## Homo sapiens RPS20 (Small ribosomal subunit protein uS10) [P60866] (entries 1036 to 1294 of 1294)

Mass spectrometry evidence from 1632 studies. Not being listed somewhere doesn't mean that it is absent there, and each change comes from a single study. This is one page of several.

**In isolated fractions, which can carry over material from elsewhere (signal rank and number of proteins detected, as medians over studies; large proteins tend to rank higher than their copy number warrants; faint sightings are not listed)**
colorectal cancer organoids, culture medium: rank 440 of 3700 (1 study)
SiHa cells, cytoplasm: rank 340 of 2200 (1 study)
Jurkat cells, SMA-resistant membranes: rank 290 of 1500 (1 study)
HD-MB03 cells, nucleus: rank 350 of 2200 (1 study)
neuroblastoma xenograft, plasma membrane: rank 500 of 4300 (1 study)
breast cancer cell lines, culture medium: rank 290 of 1500 (1 study)
HCT116 cells, nucleus: rank 430 of 3100 (2 studies, 270 to 590)
aorta, heparin cation exchange peak: rank 340 of 1900 (1 study)
spinal cord, synaptoneurosomes: rank 590 of 5500 (1 study)
K562 cells, NP-40-soluble fraction: rank 580 of 5400 (1 study)
SUP-B15 cells, cell surface: rank 380 of 2300 (1 study)
HT-1197 cells, amyloid fraction: rank 310 of 1500 (1 study)
HCT116 cells, culture medium: rank 390 of 2400 (1 study)
fetal cortex cerebroids, cellular CHAPS-soluble fraction: rank 420 of 2700 (1 study)
AGS cells, extracellular vesicles (Homo sapiens with Helicobacter pylori): rank 330 of 1600 (1 study)
HIPEC cells, extracellular vesicles (Homo sapiens with Human betaherpesvirus 5): rank 400 of 2300 (1 study)
liver, RIPA-soluble fraction: rank 400 of 2200 (1 study)
PLB-985 cells, extracellular vesicles (Homo sapiens with Aspergillus fumigatus): rank 330 of 1500 (1 study)
HCT116 cells, cytoplasm: rank 460 of 3000 (2 studies, 280 to 630)
breast fibroblasts, extracellular vesicles: rank 290 of 1100 (1 study)
cancer-associated myofibroblasts, culture medium: rank 280 of 1000 (1 study)
U2OS cells, nucleus: rank 420 of 2300 (2 studies, 180 to 660)
brain microvascular endothelial cells, extracellular vesicles: rank 410 of 2200 (2 studies, 390 to 430)
MDA-MB-231 cells, extracellular vesicles: rank 390 of 1900 (3 studies, 190 to 540)
HEK293T cells, mitochondria: rank 470 of 2800 (2 studies, 460 to 480)
K562 cells, mitochondria: rank 500 of 3100 (1 study)
iPSC-derived astrocytes, extracellular vesicles: rank 540 of 3600 (1 study)
SHEP21N cells, membranes: rank 510 of 3200 (1 study)
MHCCLM3 cells, extracellular vesicles: rank 350 of 1500 (1 study)
ascites, extracellular vesicles: rank 350 of 1500 (1 study)
pancreatic stellate cells, culture medium: rank 420 of 2100 (1 study)
SU-DHL-5 cells, chromatin: rank 550 of 3400 (1 study)
HUVEC, culture medium: rank 520 of 3100 (1 study)
BJ fibroblasts, protein aggregates: rank 360 of 1500 (1 study)
HCT116 cells, membranes: rank 530 of 3100 (2 studies, 440 to 620)
HIPEC cells, extracellular vesicles: rank 460 of 2200 (1 study)
IMR-5 cells, plasma membrane: rank 650 of 4500 (1 study)
fibroblasts, culture medium: rank 410 of 1700 (1 study)
foreskin fibroblasts, nucleus: rank 660 of 4500 (1 study)
PLB-985 cells, extracellular vesicles: rank 380 of 1500 (1 study)
KBM-7 cells, chromatin: rank 560 of 3200 (1 study)
KM12L4a cells, culture medium: rank 520 of 2700 (1 study)
MCF-12F cells, mitochondria: rank 460 of 2100 (1 study)
pancreatic cancer stem cells, culture medium: rank 380 of 1400 (1 study)
HT-29 cells, extracellular vesicles: rank 490 of 2300 (1 study)
virions (Human betaherpesvirus 5 with Homo sapiens): rank 480 of 2300 (2 studies, 290 to 680)
brain microvascular endothelial cells, extracellular vesicles (Homo sapiens with Escherichia coli): rank 350 of 1200 (1 study)
ASC52telo cells, extracellular vesicles: rank 630 of 3700 (1 study)
C91/PL cells, virions (Homo sapiens with Human T-lymphotropic virus 1): rank 470 of 2100 (1 study)
K562 cells, mitochondria soluble fraction: rank 490 of 2200 (1 study)
IMR-90 cells, soluble fraction: rank 890 of 7100 (1 study)
HEK293 cells, mitochondria: rank 600 of 3100 (6 studies, 270 to 1100)
SK-BR-3 cells, membranes: rank 540 of 2500 (1 study)
LoVo cells, culture medium: rank 500 of 2100 (1 study)
brain microvessels, microvessels: rank 440 of 1600 (1 study)
HT-29 cells, culture medium: rank 530 of 2200 (1 study)
MCF10A cells, extracellular vesicles: rank 520 of 2100 (1 study)
pancreatic cancer cell lines, cell surface: rank 680 of 3600 (1 study)
naive pluripotent stem cells, chromatin: rank 880 of 5600 (1 study)
PANC-1 cells, extracellular vesicles: rank 600 of 2500 (1 study)
lung adenocarcinoma cell lines, membranes: rank 560 of 2200 (1 study)
ARPE-19 cells, early endosomes: rank 610 of 2600 (1 study)
bronchial epithelial cells, mucus: rank 770 of 4000 (1 study)
PC-3 cells, extracellular vesicles: rank 740 of 3600 (1 study)
HCT116 cells, mitochondria: rank 660 of 2700 (1 study)
NCI-H358 cells in decellularized lung scaffold, extracellular matrix extract (Homo sapiens with Rattus norvegicus): rank 690 of 3000 (1 study)
fibroblasts, organelles (Homo sapiens with Murine respirovirus): rank 1100 of 6700 (1 study)
U2OS cells, chromatin: rank 770 of 3600 (2 studies, 600 to 950)
HEK293T cells, extracellular vesicles: rank 610 of 2100 (3 studies, 560 to 710)
LoVo cells, extracellular vesicles: rank 590 of 2000 (1 study)
PNT2 cells, membranes: rank 730 of 3000 (1 study)
seminal plasma, extracellular vesicles: rank 630 of 2200 (1 study)
HAP1 cells, nucleus: rank 610 of 2100 (1 study)
COLO 205 cells, culture medium: rank 640 of 2200 (1 study)
HEK293T cells, microsomes: rank 1000 of 5600 (1 study)
LAPC-4 cells, extracellular vesicles: rank 1000 of 5600 (1 study)
mesenchymal stromal cells, extracellular vesicles: rank 640 of 2200 (1 study)
iPSC-derived astrocytes, culture medium: rank 780 of 3100 (1 study)
fibroblasts, mitochondria: rank 680 of 2300 (1 study)
fibroblasts, organelles: rank 1200 of 6700 (1 study)
MIA PaCa-2 cells, culture medium: rank 730 of 2600 (2 studies, 710 to 750)
brain white matter, myelin: rank 980 of 4600 (1 study)
nasal epithelial cells, mucus: rank 920 of 4000 (1 study)
pancreatic ductal adenocarcinoma cells, secretome: rank 830 of 3100 (1 study)
Huh7 cells, cytoplasm: rank 1200 of 5700 (1 study)
LS1034 cells, culture medium: rank 1200 of 5700 (1 study)
retina, lysis buffer extract: rank 1100 of 4400 (1 study)
BEAS-2B cells, nucleus: rank 1000 of 3600 (1 study)
metastatic melanoma tissue, extracellular vesicles: rank 1700 of 6000 (1 study)

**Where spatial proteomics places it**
ribosome: Flp-In 293 cells, U2OS cells, SGBS adipocytes, THP-1 cells, iNeurons, CFBE41o- cells

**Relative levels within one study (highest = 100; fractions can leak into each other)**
induced pluripotent stem cells 100, neural progenitor cells 64, cortical neurons 47
KOPN-8 cells cell surface 100, EBV B lymphoblastoid cells cell surface 96, BEL-1 cells cell surface 67, RS4;11 cells cell surface 62, down to SUP-B15 cells cell surface 35
SU.86.86 cells 100, KYSE-270 cells 51, COR-L24 cells 37, TT cells 36
fractions of trophectoderm stem cells: nanovesicles 100, whole 77, extracellular vesicles 28
pelvis 100, vertebra 50, skull 38
MIA PaCa-2 cells 100, PANC-1 cells 97, AsPC-1 cells 84, Panc 10.05 cells 66, down to HPAC cells 30
U2OS cells 100, RKO cells 82, MCF7 cells 80, Jurkat cells 64, down to A549 cells 27
pancreatic stellate cells 100, PANC-1 and stellate cell co-culture 32, PANC-1 cells 27
pancreatic stellate cells 100, PANC-1 and stellate cell co-culture 39, PANC-1 cells 38
bone marrow reticulocytes 100, reticulocytes 15
fractions of HEK293T cells: microsomes 100, whole 53, SEC61b-positive ER membrane vesicles 51
fractions of aorta: heparin cation exchange peak 100, anion exchange late peak 35, whole extract 22

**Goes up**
human A375 melanoma cells | riboflavin-deficient vs 1 µM riboflavin medium, 144 h | 1.7× (n=5)
primary B cells isolated from human peripheral blood and cultured | EBV infection (4 days) vs uninfected | 1.4× (n=3)
human bone marrow reticulocytes vs human circulating reticulocytes isolated from peripheral blood | bone marrow (immature) reticulocytes vs circulating reticulocytes | 5.6× (n=4)
human Calu-3 cells | SARS-CoV-2 infection (24 h) vs mock | 1.3× (n=3)
primary chronic lymphocytic leukemia B cells from peripheral blood of patients, cultured ex vivo | 96 h after BCR stimulation vs before stimulation | 1.5× (n=6)
extracellular vesicles isolated from the interstitium of human colon tissue | colon tumour vs non-tumour mucosa | 2.6× (n=10)
conditioned medium of human H1299 leader subpopulation cells vs conditioned medium of human H1299 follower subpopulation cells | leader vs follower subpopulation | 2.3× (n=4)
human HEK293T cells | MG132 vs DMSO in cysteine-free medium | 1.9× (n=4)
human HEK293T cells | MLN4924 vs DMSO in cysteine-free medium | 1.6× (n=4)
human HEK293T cells | MARCHF6 knockout vs non-targeting control | 1.4× (n=3)
human Huh7 hepatoma cells | MERS-CoV infection (24 h) vs mock | 1.4× (n=3)
secretome (conditioned medium) of human Huh-7 cells | 5 uM alpha-amanitin (24 h) vs DMSO control | 1.3× (n=2)
day-12 induced neurons derived from human H9 embryonic stem cells | ATG12 knockout vs wild type | 1.7× (n=3)
intestinal biopsies (ileum or colon) from newly diagnosed, treatment-naive patients and healthy controls | Crohn's disease vs healthy control | 2.2× (n=67)
small extracellular vesicles from the supernatant of human iPSC-derived astrocytes | JC polyomavirus infection (day 14) vs mock infection | 1.5× (n=4)
small extracellular vesicles from the supernatant of human iPSC-derived astrocytes | JC polyomavirus infection (day 21) vs mock infection | 1.7× (n=4)
human NGN3-inducible iPSC-derived neurons (NGN3m line) differentiated in culture | day 1 vs day 0 of doxycycline-induced NGN3 differentiation | 1.6× (n=3)
human K029A melanoma cells | chronic BRAF-inhibitor resistant vs parental, both DMSO-treated | 1.3× (n=3)
membrane proteins from human lung adenocarcinoma cell lines | CL1-5 cell line vs CL1-0 cell line | 1.7× (n=3)
airway cells laser-microdissected from human lung tissue sections | fibrotic uninvolved airways vs non-fibrotic control airways | 1.7× (n=6)
airway cells laser-microdissected from human lung tissue sections | fibrotic honeycomb airways vs non-fibrotic control airways | 1.8× (n=6)
monocyte-derived myeloid cells from healthy human blood donors vs monocytes from healthy human blood donors | M1 macrophages vs monocytes | 1.9× (n=3)
monocyte-derived myeloid cells from healthy human blood donors vs monocytes from healthy human blood donors | M2 macrophages vs monocytes | 1.8× (n=3)
WHO grade I meningioma tumour tissue from patients | formalin-fixed paraffin-embedded vs fresh frozen preservation | 3.8× (n=8)
mitochondria isolated from COX4I1-knockout human MOLM-13 leukemia cells | wild-type COX4I1 cDNA vs empty vector | 1.4× (n=3)
conditioned medium of human pancreatic stellate cells | PDGFB vs DMSO | 1.6× (n=3)
conditioned medium of human pancreatic stellate cells | SHP099 vs DMSO | 1.8× (n=3)
human induced pluripotent stem cell-derived retinal pigment epithelium monolayers | 48 h after enzymatic dissociation vs undissociated monolayer | 1.4× (n=3)
human SH-SY5Y neuroblastoma cells infected with Trypanosoma cruzi | ST8Sia2 siRNA silencing vs transfection reagent alone, both infected with T. cruzi | 1.9× (n=3)

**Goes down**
extracellular vesicles isolated from human amniotic fluid | term vs second trimester gestation | 1.6× (n=6)
brain organoids derived from human induced pluripotent stem cells | prototypic OROV BeAn infection vs mock | 1.8× (n=3)
chronically stimulated human primary CD8+ T cells expanded in culture | TWS119 (7 µmol/L) vs DMSO | 3.4× (n=3)
human cerebral organoids derived from stem cells | day 70 vs day 0 of differentiation | 1.3× (n=4)
human cerebral organoids derived from stem cells | day 120 vs day 0 of differentiation | 1.4× (n=4)
colon mucosa from surgical resections of humans | inflamed Crohn's disease vs non-IBD control | 1.7× (n=8)
cultured human cells | FBL knockdown vs scrambled control, 96 h | 1.5× (n=3)
cultured human cells | STM METTL3 inhibitor vs DMSO | 1.3× (n=4)
human neural stem cells differentiated in culture for 14 days vs human neural stem cells in culture | 14 days of differentiation (PBS) vs undifferentiated | 2.6× (n=3)
human neocortex-derived neuroepithelial stem cell cultures | 120 days of differentiation vs undifferentiated stem cells | 1.9× (n=2)
embryoid bodies differentiated from human H9 embryonic stem cells vs human H9 embryonic stem cells | embryoid body differentiation vs undifferentiated stem cells | 1.3× (n=3)
microdissected parenchymal regions of pancreas from pancreatic ductal adenocarcinoma patients | neoplastic parenchyma vs histologically healthy acinar parenchyma | 2.5× (n=9)
nuclear fraction of primary human foreskin fibroblasts | HSV-1 RF (3 h) vs mock | 1.7× (n=3)
crude chromatin fraction of human HEK293 cells | heat shock vs control | 2.5× (n=3)
AIFM1 complex size-exclusion fractions (100-200 kDa) of lysates from human HEK293T cells | AIFM1 knockout vs wild type | 1.5× (n=4)
human hematopoietic stem cells cultured ex vivo | day 11 vs day 7 of culture | 1.7× (n=4)
human induced pluripotent stem cells undergoing hepatogenic differentiation | day 12 of hepatogenic differentiation vs day 0 undifferentiated | 2.3× (n=4)
human induced pluripotent stem cells undergoing hepatogenic differentiation | day 12 of HC3X differentiation vs day 0 undifferentiated | 2.5× (n=4)
human induced pluripotent stem cells undergoing hepatogenic differentiation | day 20 of HC3X differentiation vs day 0 undifferentiated | 2.7× (n=4)
human hTERT RPE-1 retinal pigment epithelial cells | ionizing radiation-induced senescence vs proliferating cells | 1.6× (n=4)
polysomes isolated from human Huh7 cells | poliovirus (3 h) vs mock | 1.9× (n=3)
polysomes isolated from human Huh7 cells | poliovirus (4 h) vs mock | 1.8× (n=3)
human imBMEP-A immortalized bone marrow erythroid progenitor cells | day 7 vs day 0 of differentiation | 2.8× (n=8)
induced hepatocytes differentiated from human iPSCs in culture vs human induced pluripotent stem cells | induced hepatocytes vs iPSCs, both control | 2.4× (n=5)
human hiPSC-derived Ngn2-induced neurons vs human hiPSCs | Ngn2-induced neurons (18 days) vs hiPSCs | 2.8× (n=2)
human iPSC-derived NGN2-induced glutamatergic neurons | differentiation time point 10 vs time point 1 | 2.6× (n=2)
H9 human embryonic stem cells differentiating into induced neurons by NGN2 induction | day 4 vs day 0 of neuronal differentiation | 1.3× (n=2)
H9 human embryonic stem cells differentiating into induced neurons by NGN2 induction | day 8 vs day 0 of neuronal differentiation | 1.7× (n=2)
H9 human embryonic stem cells differentiating into induced neurons by NGN2 induction | day 10 vs day 0 of neuronal differentiation | 1.5× (n=2)
H9 human embryonic stem cells differentiating into induced neurons by NGN2 induction | day 12 vs day 0 of neuronal differentiation | 1.5× (n=2)
human iPSC-derived NGN2-induced glial-free excitatory neurons (igNeurons) differentiated from iPSCs | 9 days of differentiation vs undifferentiated iPSCs | 3.1× (n=3)
human iPSC-derived NGN2-induced glial-free excitatory neurons (igNeurons) differentiated from iPSCs | day 40 neurons vs undifferentiated iPSCs | 4.1× (n=3)
human iPSC-derived cells carrying doxycycline-inducible NGN2, cultured feeder-free | day 7 of neuronal induction vs undifferentiated iPSCs | 1.9× (n=3)
human iPSC-derived cells carrying doxycycline-inducible NGN2, cultured feeder-free | day 14 of neuronal induction vs undifferentiated iPSCs | 2.1× (n=3)
human induced pluripotent stem cells differentiated into keratinocytes in culture | day 17 of differentiation vs day 0 | 1.9× (n=5)
human KOLF2.1J iPSCs differentiated into neurons in culture | day 3 of neuronal differentiation vs undifferentiated iPSCs | 1.5× (n=5)
human KOLF2.1J iPSCs differentiated into neurons in culture | day 7 of neuronal differentiation vs undifferentiated iPSCs | 2.2× (n=5)
human KOLF2.1J iPSCs differentiated into neurons in culture | day 10 of neuronal differentiation vs undifferentiated iPSCs | 2.6× (n=5)
human KOLF2.1J iPSCs differentiated into neurons in culture | day 14 of neuronal differentiation vs undifferentiated iPSCs | 2.9× (n=5); this study has 2 more such comparisons
human NGN3-inducible iPSC-derived neurons (NGN3m line) differentiated in culture | day 5 vs day 3 of doxycycline-induced NGN3 differentiation | 1.6× (n=3)
human Ff-I01 iPSCs differentiated into hepatocyte-like cells in 2D culture | day 7 of differentiation vs day 0 iPSCs | 1.4× (n=3)
human Ff-I01 iPSCs differentiated into hepatocyte-like cells in 2D culture | day 11 of differentiation vs day 0 iPSCs | 1.8× (n=3)
human Ff-I01 iPSCs differentiated into hepatocyte-like cells in 2D culture | day 13 of differentiation vs day 0 iPSCs | 2× (n=3)
human Ff-I01 iPSCs differentiated into hepatocyte-like cells in 2D culture | day 17 of differentiation vs day 0 iPSCs | 2.8× (n=2)
human Ff-I01 iPSCs differentiated into hepatocyte-like cells in 2D culture | day 21 of differentiation vs day 0 iPSCs | 1.6× (n=3)
human jejunal enteroids derived from adult stem cells | apical-out suspension culture vs Matrigel culture, both in differentiation medium for 6 days | 1.7× (n=4)
kidney organoids differentiated from human induced pluripotent stem cells | day 34 vs day 22 of differentiation | 1.5× (n=3)
human LNCaP prostate cancer cells vs human RWPE-1 benign prostate epithelial cells | LNCaP prostate cancer cells vs benign RWPE-1 cells, both in MEM | 1.7× (n=3)
human LUHMES cells differentiated towards neurons in culture | day 15 of differentiation vs day 0, wild type | 2.5× (n=3)
human MCF7 breast cancer cells | STARD7 shRNA knockdown vs control shRNA | 1.5× (n=3)
human MDA-MB-231 breast cancer cells | palbociclib (7 days) vs DMSO, in serum-containing medium | 1.5× (n=2)
human NCI-H660 cells | compound T (48 h) vs DMSO | 1.5× (n=3)
3D neural stem cell spheroids derived from human SBAD2 iPSCs by neural induction vs human SBAD2 induced pluripotent stem cells | day 21 neural stem cells vs day 0 iPSCs | 1.6× (n=5)
formalin-fixed paraffin-embedded pancreas tissue from people | acinar cell carcinoma vs normal | 2.3× (n=9)
formalin-fixed paraffin-embedded pancreas tissue from people | pancreatoblastoma vs normal | 2.1× (n=9)
formalin-fixed paraffin-embedded pancreas tissue from people | pancreatic ductal adenocarcinoma vs normal | 2.9× (n=9)
human PaTu-8902 pancreatic cancer cells | 500 nM brequinar (7 days) vs DMSO | 1.5× (n=3)
human PaTu-8902 pancreatic cancer cells | 5 uM brequinar (7 days) vs DMSO | 2.2× (n=3)
human PaTu-8988T pancreatic cancer cells | 5 uM brequinar (24 h) vs DMSO | 1.4× (n=3)
single human PC3 prostate cancer cells | cisplatin-induced drug-resistant cells vs parental | 1.7× (n=72)
human prostate cancer cells | PDIA1 knockdown vs scrambled control | 4.2× (n=5)
human ReNcell neural stem cells differentiated into neurons | day 8 vs day 0 of neuronal induction, 2D culture | 1.7× (n=2)
human SH-SY5Y neuroblastoma cells | differentiated vs undifferentiated, wild type | 1.7× (n=3)
full-thickness skin biopsies from leg wounds of healthy older adults | 2 days after wounding vs 1 day after wounding | 2.2× (n=14)
full-thickness skin biopsies from leg wounds of healthy older adults | 7 days after wounding vs 1 day after wounding | 1.4× (n=14)
human SKOV3-IP1 ovarian cancer cells | 500 nM decitabine vs untreated | 1.6× (n=3)
human SW620 colorectal cancer cells | oxaliplatin vs untreated, both with scramble siRNA | 2.3× (n=3)
human SW620 colorectal cancer cells | oxaliplatin vs untreated, both with OGT knockdown | 2.6× (n=3)
human THP-1 cells | Semliki Forest virus infection vs mock | 1.7× (n=4)
serum-free conditioned medium from PMA-differentiated human THP-1 macrophages | M1 polarisation (IFN-γ and LPS) vs unpolarised M0 | 1.8× (n=3)

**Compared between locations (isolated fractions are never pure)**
guanidine-HCl extracts of thoracic aortic aneurysm tissue from patients | heparin cation exchange peak vs protein extract | 3.9× higher (n=4)
Homo sapiens ascites | EV-rich SEC fraction vs bulk protein SEC fraction | 4× higher (n=12)
Homo sapiens cardiac progenitor cells extracellular vesicles | P1 subpopulation vs unfractionated bulk sEVs | 1.5× lower (n=4)
Homo sapiens CD4+ T cells | nucleus vs cytosol, resting cells | 2.5× lower (n=3)
Homo sapiens CD4+ T cells | membrane/organelle fraction vs cytosol, resting cells | 2.1× lower (n=3)
Homo sapiens cultured cells | nucleus vs cytoplasm in mock-infected cells | 1.9× higher (n=4)
Homo sapiens | cultured fibroblasts vs cultured keratinocytes | 2× higher (n=5)
laser-microdissected epithelial cells from human fallopian tube lesions and high-grade serous carcinoma | FOXJ1-positive vs FOXJ1-negative epithelium | 1.6× lower (n=25)
Homo sapiens | fibroblasts vs iPSCs | 1.5× lower (n=3)
Homo sapiens foreskin fibroblasts | nuclear vs cytoplasmic fraction, mock-infected | 2.4× lower (n=3)
Homo sapiens HEK293F cells | nuclear fraction vs cytoplasmic fraction | 2.2× lower (n=4)
human HEK293T cells expressing cleavable epitope-tagged SEC61b | microsomes vs cell lysate | 1.8× higher (n=3)
Homo sapiens iPSC-derived cortical neurons | neurites vs somata, wild-type ZNF804A | 1.7× lower (n=5)
extracellular vesicles from conditioned medium of human Jurkat cells | 30,000 g pellet vs 10,000 g pellet | 1.8× lower (n=3)
extracellular vesicles from conditioned medium of human Jurkat cells | 100,000 g pellet vs 10,000 g pellet | 1.6× lower (n=3)
Homo sapiens | liver sinusoidal endothelial cells vs hepatocytes | 1.6× lower (n=3)
Homo sapiens | low-density vs normal-density neutrophils, both from G-CSF-treated donors | 5.1× higher (n=6)
Homo sapiens | low-density vs normal-density neutrophils, both after surgery | 9.9× higher (n=4)
laser-microdissected formalin-fixed paraffin-embedded lung sections from people with idiopathic pulmonary fibrosis | blood vessels vs alveoli | 1.7× lower (n=3)
human neural stem cells | nucleus vs whole cell input | 1.8× lower (n=4)
human neural stem cells | nucleus vs cytosol | 1.9× lower (n=4)
Homo sapiens | islets vs exocrine tissue, non-pregnant | 2.6× lower (n=6)
Homo sapiens | RKO cells vs iPSCs | 1.4× lower (n=3)
Homo sapiens | skull vs pelvis | 2.5× lower (n=15)
human SW480 colorectal cancer cells | small extracellular vesicles vs cell lysate | 4.4× lower (n=3)
human SW480 colorectal cancer cells | large extracellular vesicles vs cell lysate | 3.1× lower (n=3)
human SW620 colorectal cancer cells | small extracellular vesicles vs cell lysate | 9.6× lower (n=3)
human SW620 colorectal cancer cells | large extracellular vesicles vs cell lysate | 4.5× lower (n=3)
Homo sapiens trophectoderm stem cells | extracellular vesicles vs whole cell lysate | 2.6× lower (n=6)

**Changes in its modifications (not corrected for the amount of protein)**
K30 ubiquitination (diGly remnant on lysine) (P60866): human SH-SY5Y cells | CCNF knockout vs wild type | 2.8× lower (n=4)
K4 ubiquitination (GlyGly-Lys) (P60866): human A549-ACE2 cells | SARS-CoV-2 infection (24 h) vs mock | 1.7× lower (n=4)
K4 ubiquitylation (GlyGly on lysine) (P60866): left atrial appendage tissue of patients undergoing cardiac valve surgery | atrial fibrillation vs sinus rhythm | 2× lower (n=3)
K4 ubiquitination (diGly remnant on lysine) (P60866): human SH-SY5Y cells | CCNF knockout vs wild type | 1.8× lower (n=4)
K49 and/or K51 ubiquitination (diGly remnant on lysine) (P60866): human SH-SY5Y cells | CCNF knockout vs wild type | 8.7× lower (n=4)
K59 ubiquitination (diGly remnant on lysine) (P60866): human SH-SY5Y cells | CCNF knockout vs wild type | 4.4× lower (n=4)
K67 ubiquitination (diGly remnant on lysine) (P60866): human SH-SY5Y cells | CCNF knockout vs wild type | 4.8× lower (n=4)
K75 ubiquitination (diGly remnant on lysine) (P60866): human SH-SY5Y cells | CCNF knockout vs wild type | 3.6× lower (n=4)
K8 ubiquitylation (GlyGly on lysine) (P60866): left atrial appendage tissue of patients undergoing cardiac valve surgery | atrial fibrillation vs sinus rhythm | 1.8× lower (n=3)
K8 ubiquitination (diGly remnant on lysine) (P60866): human SH-SY5Y cells | CCNF knockout vs wild type | 1.7× lower (n=4)
S93 phosphorylation (P60866): human pancreatic ductal adenocarcinoma cells | copanlisib (24 h) vs vehicle control (24 h) | 2× higher (n=3)
S93 phosphorylation (P60866): human pancreatic ductal adenocarcinoma cells | copanlisib plus subasumstat (24 h) vs vehicle control (24 h) | 2.1× higher (n=3)
S93 phosphorylation (P60866): human retinal pigment epithelial cells | USP7 inhibitor (2 h) vs untreated | 1.7× higher (n=3)
S93 phosphorylation (P60866): human retinal pigment epithelial cells | USP7 inhibitor (4 h) vs untreated | 3.2× higher (n=2)
S93 phosphorylation (P60866): human RPE1 epithelial cells | DYRK1B-SFB overexpression (doxycycline, 36 h) vs DYRK1B control line | 2.1× higher (n=2)
T6 phosphorylation (P60866): human PANC-1 pancreatic carcinoma cells | vvDD-IL2 vaccinia virus infection vs mock | 1.8× higher (n=4)
T76 phosphorylation (P60866): human cardiac myocytes (HCM) in culture | 10% serum (10 min) vs untreated | 14× higher (n=4)
T9 phosphorylation (P60866): human ACHN kidney cancer cells with RICTOR shRNA vs human ACHN kidney cancer cells with scrambled shRNA | RICTOR shRNA vs scrambled shRNA, both after ionizing irradiation | 5.4× higher (n=4)
T9 phosphorylation (P60866): human BT-474 cells | 10% serum (10 min) vs untreated | 2.1× higher (n=4)
T9 phosphorylation (P60866): human cardiac myocytes (HCM) in culture | 10% serum (10 min) vs untreated | 2.8× higher (n=4)
T9 phosphorylation (P60866): human DLD-1 cells | 10% serum (10 min) vs untreated | 2× higher (n=4)
T9 phosphorylation (P60866): human HaCaT cells | 10% serum (10 min) vs untreated | 1.8× higher (n=4)
T9 phosphorylation (P60866): human HCT116 cells | Salmonella infection (30 min) vs uninfected | 6.3× higher (n=3)
T9 phosphorylation (P60866): human HCT116 cells | Salmonella infection (2 h) vs uninfected | 3.3× higher (n=3)
T9 phosphorylation (P60866): human HCT116 cells | Salmonella infection for 2 h vs 30 min | 1.9× lower (n=3)
T9 phosphorylation (P60866): human ML-1 cells | 10% serum (10 min) vs untreated | 1.7× higher (n=4)
T9 phosphorylation (P60866): human RPE1 epithelial cells | DYRK1B-SFB overexpression (doxycycline, 36 h) vs DYRK1B control line | 4.8× higher (n=2)
T9 phosphorylation (P60866): human SW-480 colorectal adenocarcinoma cells | LB-100 (4 µM, 12 h) vs untreated | 3.7× higher (n=4)
T9 phosphorylation (P60866): CMAS knockout THP-1 macrophages stimulated with LPS | lipid-tethered Siglec-9 glycopolypeptide vs vehicle, both with LPS for 5 min | 1.4× higher (n=3)